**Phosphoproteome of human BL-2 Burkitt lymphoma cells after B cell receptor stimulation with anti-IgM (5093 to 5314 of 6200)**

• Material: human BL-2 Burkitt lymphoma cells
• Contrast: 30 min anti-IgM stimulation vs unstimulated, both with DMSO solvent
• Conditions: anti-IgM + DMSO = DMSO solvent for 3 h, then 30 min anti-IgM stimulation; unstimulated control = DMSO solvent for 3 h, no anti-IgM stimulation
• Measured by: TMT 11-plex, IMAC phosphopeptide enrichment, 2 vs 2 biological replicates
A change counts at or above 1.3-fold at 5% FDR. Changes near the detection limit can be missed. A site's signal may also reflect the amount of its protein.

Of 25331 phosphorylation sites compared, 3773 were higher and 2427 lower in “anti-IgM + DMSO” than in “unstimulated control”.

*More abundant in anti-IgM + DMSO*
PPP1R10 S313 [Q96QC0]: 1.5×, 2/2 agree, q=0.002; FOS S373 [P01100]: 1.5×, 2/2 agree, q=0.002; PIK3R4 S755 [Q99570]: 1.5×, 2/2 agree, q=0.03; ZBTB45 S426 [Q96K62]: 1.5×, 2/2 agree, q=0.02; TOP2A S1426 [P11388]: 1.5×, 2/2 agree, q=0.01; PHF8 S1021 [Q9UPP1]: 1.5×, 2/2 agree, q=0.03; PHF3 S680 [Q92576]: 1.5×, 2/2 agree, q=0.04; LRP6 S1490 [O75581]: 1.5×, 2/2 agree, q=0.04; PSIP1 S206 [O75475]: 1.5×, 2/2 agree, q=0.006; SMARCAD1 S79 [Q9H4L7]: 1.5×, 2/2 agree, q=0.01; FGD4 S392 [Q96M96]: 1.5×, 2/2 agree, q=0.05; DEAF1 T171 [O75398]: 1.5×, 2/2 agree, q=0.02; STIP1 T145 [P31948]: 1.5×, 2/2 agree, q=0.009; KIDINS220 S1555 [Q9ULH0]: 1.5×, 2/2 agree, q=0.003; NUP35 T273 [Q8NFH5]: 1.5×, 2/2 agree, q=0.006; CEP68 S136 [Q76N32]: 1.5×, 2/2 agree, q=0.02.
ARAP1 S170 [Q96P48]: 1.5×, 2/2 agree, q=0.03; PTPN18 Y389 [Q99952]: 1.5×, 2/2 agree, q=0.002; AKAP13 S1895 [Q12802]: 1.5×, 2/2 agree, q=0.01; CFL1 Y140 [P23528]: 1.5×, 2/2 agree, q=0.02; MAST3 S1257 [O60307]: 1.5×, 2/2 agree, q=0.03; HECTD4 S1493 [Q9Y4D8]: 1.5×, 2/2 agree, q=0.02; CD2AP S224 [Q9Y5K6]: 1.5×, 2/2 agree, q=0.03; MYB S532 [P10242]: 1.5×, 2/2 agree, q=0.007; SASH3 S37 [O75995]: 1.5×, 2/2 agree, q=0.005; YTHDF2 Y37 [Q9Y5A9]: 1.5×, 2/2 agree, q=0.003; GPATCH8 S1109 [Q9UKJ3]: 1.5×, 2/2 agree, q=0.004; AGAP2 S927 [Q99490]: 1.5×, 2/2 agree, q=0.002; ACIN1 S208 [Q9UKV3]: 1.5×, 2/2 agree, q=0.003; GPATCH8 S1107 [Q9UKJ3]: 1.5×, 2/2 agree, q=0.009; BICD2 S615 [Q8TD16]: 1.5×, 2/2 agree, q=0.03; EIF4ENIF1 S93 [Q9NRA8]: 1.5×, 2/2 agree, q=0.03.
ZNF185 S531 [O15231]: 1.5×, 2/2 agree, q=0.04; KCNH2 T895 [Q12809]: 1.5×, 2/2 agree, q=0.04; H4C1 Y89 [P62805]: 1.5×, 2/2 agree, q=0.03; SNX17 S415 [Q15036]: 1.5×, 2/2 agree, q=0.0008; EHBP1 S747 [Q8NDI1]: 1.5×, 2/2 agree, q=0.01; RAB4B S193 [P61018]: 1.5×, 2/2 agree, q=0.008; C1orf198 S17 [Q9H425]: 1.5×, 2/2 agree, q=0.01; RAPGEF1 S652 [Q13905]: 1.5×, 2/2 agree, q=0.009; TGS1 S189 [Q96RS0]: 1.5×, 2/2 agree, q=0.002; SUGP2 S315 [Q8IX01]: 1.5×, 2/2 agree, q=0.01; ZNF608 S440 [Q9ULD9]: 1.5×, 2/2 agree, q=0.03; BET1 S50 [O15155]: 1.5×, 2/2 agree, q=0.002; UBR5 S636 [O95071]: 1.5×, 2/2 agree, q=0.002; PTTG1 Y6 [O95997]: 1.5×, 2/2 agree, q=0.03; RBBP4 S110 [Q09028]: 1.5×, 2/2 agree, q=0.002; WFS1 S235 [O76024]: 1.5×, 2/2 agree, q=0.02.
MKI67 S1131 [P46013]: 1.5×, 2/2 agree, q=0.05; CARMIL1 S1067 [Q5VZK9]: 1.5×, 2/2 agree, q=0.01; ANKLE2 S268 [Q86XL3]: 1.5×, 2/2 agree, q=0.004; ZC3HC1 S357 and/or S358 [Q86WB0]: 1.5×, 2/2 agree, q=0.01; GAPVD1 S1019 [Q14C86]: 1.5×, 2/2 agree, q=0.02; RIF1 S1608 [Q5UIP0]: 1.5×, 2/2 agree, q=0.002; IFT43 S67 [Q96FT9]: 1.5×, 2/2 agree, q=0.03; SENP1 S132 [Q9P0U3]: 1.5×, 2/2 agree, q=0.01; CDK17 S182 [Q00537]: 1.5×, 2/2 agree, q=0.02; KTI12 S184 [Q96EK9]: 1.5×, 2/2 agree, q=0.007; FRMD8 T438 [Q9BZ67]: 1.5×, 2/2 agree, q=0.04; REL T435 [Q04864]: 1.5×, 2/2 agree, q=0.005; SYK Y631 [P43405]: 1.5×, 2/2 agree, q=0.003; GPS1 S474 [Q13098]: 1.5×, 2/2 agree, q=0.002; CARMIL2 S1355 [Q6F5E8]: 1.5×, 2/2 agree, q=0.03; NUP93 S75 [Q8N1F7]: 1.5×, 2/2 agree, q=0.004.
GBF1 S1774 [Q92538]: 1.5×, 2/2 agree, q=0.003; MYO9B S1972 [Q13459]: 1.5×, 2/2 agree, q=0.02; SENP1 S233 [Q9P0U3]: 1.5×, 2/2 agree, q=0.02; TBC1D10A S20 [Q9BXI6]: 1.5×, 2/2 agree, q=0.04; NAV1 S791 [Q8NEY1]: 1.5×, 2/2 agree, q=0.02; EPRS1 S1000 [P07814]: 1.5×, 2/2 agree, q=0.002; TNRC6B S815 [Q9UPQ9]: 1.5×, 2/2 agree, q=0.008; PHF6 S145 [Q8IWS0]: 1.5×, 2/2 agree, q=0.003; ACIN1 S206 [Q9UKV3]: 1.5×, 2/2 agree, q=0.004; STAU2 T488 [Q9NUL3]: 1.5×, 2/2 agree, q=0.006; ZNF217 S974 [O75362]: 1.5×, 2/2 agree, q=0.01; CLUAP1 S403 [Q96AJ1]: 1.5×, 2/2 agree, q=0.01; PLEKHO1 S221 [Q53GL0]: 1.5×, 2/2 agree, q=0.04; ZC3HAV1 S310 [Q7Z2W4]: 1.5×, 2/2 agree, q=0.02; RNF169 S693 [Q8NCN4]: 1.5×, 2/2 agree, q=0.004; SORBS2 S154 [O94875]: 1.5×, 2/2 agree, q=0.006.
AKAP11 S433 [Q9UKA4]: 1.5×, 2/2 agree, q=0.003; UBR4 S1947 [Q5T4S7]: 1.5×, 2/2 agree, q=0.03; ALMS1 S2962 [Q8TCU4]: 1.5×, 2/2 agree, q=0.005; DENND4C S737 [Q5VZ89]: 1.5×, 2/2 agree, q=0.02; PRR14 T363 [Q9BWN1]: 1.5×, 2/2 agree, q=0.02; KCTD7 T200 [Q96MP8]: 1.5×, 2/2 agree, q=0.03; KRBA1 S202 [A5PL33]: 1.5×, 2/2 agree, q=0.04; DENND4C S1634 [Q5VZ89]: 1.5×, 2/2 agree, q=0.03; SLC4A2 S132 [P04920]: 1.5×, 2/2 agree, q=0.05; MYO5A S1652 [Q9Y4I1]: 1.5×, 2/2 agree, q=0.01; LIMA1 S698 [Q9UHB6]: 1.5×, 2/2 agree, q=0.004; VASP T284 [P50552]: 1.5×, 2/2 agree, q=0.003; IQSEC1 S107 [Q6DN90]: 1.5×, 2/2 agree, q=0.005; SH3GL1 S14 [Q99961]: 1.5×, 2/2 agree, q=0.02; SMAP S93 [O00193]: 1.5×, 2/2 agree, q=0.002; AGFG1 Y327 [P52594]: 1.5×, 2/2 agree, q=0.03.
NCOA5 S96 [Q9HCD5]: 1.5×, 2/2 agree, q=0.01; GSK3B T390 [P49841]: 1.5×, 2/2 agree, q=0.03; PDXDC1 S714 [Q6P996]: 1.5×, 2/2 agree, q=0.02; CASC3 S66 [O15234]: 1.5×, 2/2 agree, q=0.03; MINK1 S699 [Q8N4C8]: 1.5×, 2/2 agree, q=0.004; AGFG2 S217 [O95081]: 1.5×, 2/2 agree, q=0.008; MAD2L1 S195 [Q13257]: 1.5×, 2/2 agree, q=0.004; PML S505 [P29590]: 1.5×, 2/2 agree, q=0.004; SLF2 S555 [Q8IX21]: 1.5×, 2/2 agree, q=0.03; GOSR1 S173 [O95249]: 1.5×, 2/2 agree, q=0.03; RFX5 S308 [P48382]: 1.5×, 2/2 agree, q=0.02; DDX3X S102 [O00571]: 1.5×, 2/2 agree, q=0.01; PIK3R4 S865 [Q99570]: 1.5×, 2/2 agree, q=0.03; HYLS1 S299 [Q96M11]: 1.5×, 2/2 agree, q=0.04; RASGRP1 S694 [O95267]: 1.5×, 2/2 agree, q=0.05; PALM2AKAP2 S951 [Q9Y2D5]: 1.5×, 2/2 agree, q=0.004.
MACF1 S1376 [Q9UPN3-2]: 1.5×, 2/2 agree, q=0.002; SRRM2 S1541 [Q9UQ35]: 1.5×, 2/2 agree, q=0.001; WRAP53 S26 [Q9BUR4]: 1.5×, 2/2 agree, q=0.02; SASH3 S34 [O75995]: 1.5×, 2/2 agree, q=0.004; ZDHHC5 S639 [Q9C0B5]: 1.5×, 2/2 agree, q=0.03; FCHSD2 S675 [O94868]: 1.5×, 2/2 agree, q=0.003; ARPC1A S298 [Q92747]: 1.5×, 2/2 agree, q=0.02; MARCHF7 S300 [Q9H992]: 1.5×, 2/2 agree, q=0.03; MCTP2 S347 [Q6DN12]: 1.5×, 2/2 agree, q=0.02; RCSD1 S127 [Q6JBY9]: 1.5×, 2/2 agree, q=0.001; RAI1 S1358 [Q7Z5J4]: 1.5×, 2/2 agree, q=0.006; DICER1 Y1479 [Q9UPY3]: 1.5×, 2/2 agree, q=0.04; CCDC6 S244 [Q16204]: 1.5×, 2/2 agree, q=0.005; RUBCNL Y332 [Q9H714]: 1.5×, 2/2 agree, q=0.04; ZC3H13 S865 [Q5T200]: 1.5×, 2/2 agree, q=0.04; TRRAP S2077 [Q9Y4A5]: 1.5×, 2/2 agree, q=0.004.
WIPF1 S386 [O43516]: 1.5×, 2/2 agree, q=0.004; ARHGEF2 S122 [Q92974]: 1.5×, 2/2 agree, q=0.002; DHX30 T1047 [Q7L2E3]: 1.5×, 2/2 agree, q=0.01; UCK1 S253 [Q9HA47]: 1.5×, 2/2 agree, q=0.004; BLK T48 [P51451]: 1.5×, 2/2 agree, q=0.02; KIF18B S662 [Q86Y91]: 1.5×, 2/2 agree, q=0.009; CEP192 S580 [Q8TEP8]: 1.5×, 2/2 agree, q=0.04; RALGPS1 T360 [Q5JS13]: 1.5×, 2/2 agree, q=0.02; RGL2 S409 [O15211]: 1.5×, 2/2 agree, q=0.03; ENSA Y64 [O43768]: 1.5×, 2/2 agree, q=0.02; ARHGEF12 S1288 [Q9NZN5]: 1.5×, 2/2 agree, q=0.04; RANBP3 S219 [Q9H6Z4]: 1.5×, 2/2 agree, q=0.009; NUP98 S635 [P52948]: 1.5×, 2/2 agree, q=0.01; ANLN S485 [Q9NQW6]: 1.5×, 2/2 agree, q=0.004; CEP170 S1160 [Q5SW79]: 1.5×, 2/2 agree, q=0.003; SLC20A1 S335 [Q8WUM9]: 1.5×, 2/2 agree, q=0.002.
TPRN S362 [Q4KMQ1]: 1.5×, 2/2 agree, q=0.009; AGTPBP1 S1168 [Q9UPW5]: 1.5×, 2/2 agree, q=0.003; AFTPH S517 [Q6ULP2]: 1.5×, 2/2 agree, q=0.02; WNK1 S1978 [Q9H4A3]: 1.5×, 2/2 agree, q=0.01; WIZ S983 [O95785]: 1.5×, 2/2 agree, q=0.009; PIK3AP1 S772 [Q6ZUJ8]: 1.5×, 2/2 agree, q=0.05; IQGAP1 S804 [P46940]: 1.5×, 2/2 agree, q=0.004; RCSD1 S177 [Q6JBY9]: 1.5×, 2/2 agree, q=0.001; TRUB1 S211 [Q8WWH5]: 1.5×, 2/2 agree, q=0.02; TUT4 S156 [Q5TAX3]: 1.5×, 2/2 agree, q=0.005; EPS15 S796 [P42566]: 1.5×, 2/2 agree, q=0.001; NUP98 S623 [P52948]: 1.5×, 2/2 agree, q=0.002; CAMK1 S363 [Q14012]: 1.5×, 2/2 agree, q=0.02; ARFGAP3 S231 [Q9NP61]: 1.5×, 2/2 agree, q=0.01; DIAPH1 T14 [O60610]: 1.5×, 2/2 agree, q=0.03; AHDC1 S1507 [Q5TGY3]: 1.5×, 2/2 agree, q=0.002.
CC2D1A S239 [Q6P1N0]: 1.5×, 2/2 agree, q=0.02; ATAD2 T1152 [Q6PL18]: 1.5×, 2/2 agree, q=0.01; MVB12B S224 [Q9H7P6]: 1.5×, 2/2 agree, q=0.02; MAP4K1 S407 [Q92918]: 1.5×, 2/2 agree, q=0.001; RGS14 S288 [O43566]: 1.5×, 2/2 agree, q=0.004; AKAP10 S187 [O43572]: 1.5×, 2/2 agree, q=0.005; STK4 S438 [Q13043]: 1.5×, 2/2 agree, q=0.03; BAZ1B S98 [Q9UIG0]: 1.5×, 2/2 agree, q=0.01; PRRC2B S595 [Q5JSZ5]: 1.5×, 2/2 agree, q=0.04; SMAD2 S21 [Q15796]: 1.5×, 2/2 agree, q=0.03; EVI5 S32 [O60447]: 1.5×, 2/2 agree, q=0.03; MIA3 S1539 [Q5JRA6]: 1.5×, 2/2 agree, q=0.05; FLNB S983 [O75369]: 1.5×, 2/2 agree, q=0.01; RCSD1 T124 [Q6JBY9]: 1.5×, 2/2 agree, q=0.002; TUT7 S132 [Q5VYS8]: 1.5×, 2/2 agree, q=0.01; LARP4B Y332 [Q92615]: 1.5×, 2/2 agree, q=0.02.
USP15 T226 [Q9Y4E8]: 1.5×, 2/2 agree, q=0.004; HEATR5B S1123 [Q9P2D3]: 1.5×, 2/2 agree, q=0.03; BORCS5 T74 [Q969J3]: 1.5×, 2/2 agree, q=0.02; KNL1 S1076 [Q8NG31]: 1.5×, 2/2 agree, q=0.005; ATG2B S497 [Q96BY7]: 1.5×, 2/2 agree, q=0.01; SRRM2 S1441 [Q9UQ35]: 1.5×, 2/2 agree, q=0.009; PRKDC T2603 [P78527]: 1.5×, 2/2 agree, q=0.03; ERF S185 [P50548]: 1.5×, 2/2 agree, q=0.005; BLK T91 [P51451]: 1.5×, 2/2 agree, q=0.04; GON4L S1255 [Q3T8J9]: 1.5×, 2/2 agree, q=0.007; TELO2 S637 [Q9Y4R8]: 1.5×, 2/2 agree, q=0.03; LCP1 Y276 [P13796]: 1.5×, 2/2 agree, q=0.01; STK10 S417 [O94804]: 1.5×, 2/2 agree, q=0.02; CARMIL1 S1288 [Q5VZK9]: 1.5×, 2/2 agree, q=0.004; ANKRD11 S603 [Q6UB99]: 1.5×, 2/2 agree, q=0.04; PLCG2 Y759 [P16885]: 1.5×, 2/2 agree, q=0.002.
NF2 S13 [P35240]: 1.5×, 2/2 agree, q=0.003; MS4A1 S7 [P11836]: 1.5×, 2/2 agree, q=0.002; DENND1C S512 [Q8IV53]: 1.5×, 2/2 agree, q=0.02; TRIP4 S142 [Q15650]: 1.5×, 2/2 agree, q=0.02; CCNY S83 [Q8ND76]: 1.5×, 2/2 agree, q=0.004; PLCG1 Y771 [P19174]: 1.5×, 2/2 agree, q=0.007; DMXL1 S1381 [Q9Y485]: 1.5×, 2/2 agree, q=0.005; CLASP2 S1029 [O75122]: 1.5×, 2/2 agree, q=0.03; ZFC3H1 T766 [O60293]: 1.5×, 2/2 agree, q=0.002; TELO2 S836 [Q9Y4R8]: 1.5×, 2/2 agree, q=0.009; SMARCA4 S1382 [P51532]: 1.5×, 2/2 agree, q=0.004; LAX1 S342 [Q8IWV1]: 1.5×, 2/2 agree, q=0.02; TCOF1 S107 [Q13428]: 1.5×, 2/2 agree, q=0.006; RALGAPB T734 [Q86X10]: 1.5×, 2/2 agree, q=0.03; INPP5D S1057 [Q92835]: 1.5×, 2/2 agree, q=0.04; ARFGAP1 T350 [Q8N6T3]: 1.5×, 2/2 agree, q=0.01.
NSUN2 S473 [Q08J23]: 1.5×, 2/2 agree, q=0.03; SYMPK S353 [Q92797]: 1.5×, 2/2 agree, q=0.002; SAMD4A S580 [Q9UPU9]: 1.5×, 2/2 agree, q=0.009; PNN T657 [Q9H307]: 1.5×, 2/2 agree, q=0.05; SEPTIN1 T322 [Q8WYJ6]: 1.5×, 2/2 agree, q=0.05; MAP4K5 S433 [Q9Y4K4]: 1.5×, 2/2 agree, q=0.005; NUMA1 S1225 [Q14980]: 1.5×, 2/2 agree, q=0.04; FANCM S1322 [Q8IYD8]: 1.5×, 2/2 agree, q=0.05; MICALL1 S414 [Q8N3F8]: 1.5×, 2/2 agree, q=0.004; PALM2AKAP2 S979 [Q9Y2D5]: 1.5×, 2/2 agree, q=0.02; AHCTF1 S1232 [Q8WYP5]: 1.5×, 2/2 agree, q=0.002; CCDC9 S349 [Q9Y3X0]: 1.5×, 2/2 agree, q=0.006; ESYT1 S963 [Q9BSJ8]: 1.5×, 2/2 agree, q=0.01; TMEM259 T29 [Q4ZIN3]: 1.5×, 2/2 agree, q=0.01.